# Os07g0186400 protein (Os07g0186400), Oryza sativa

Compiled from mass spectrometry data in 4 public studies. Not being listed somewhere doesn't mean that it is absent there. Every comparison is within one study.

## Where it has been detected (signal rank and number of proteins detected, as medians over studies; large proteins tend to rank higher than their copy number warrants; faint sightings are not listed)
• leaf  no. 2500 of 7700 (4 studies, 2100 to 5200)
• seed  no. 3000 of 6000 (1 study)

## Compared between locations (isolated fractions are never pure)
• seed vs leaf — Oryza sativa — 1.7-fold lower (n=3)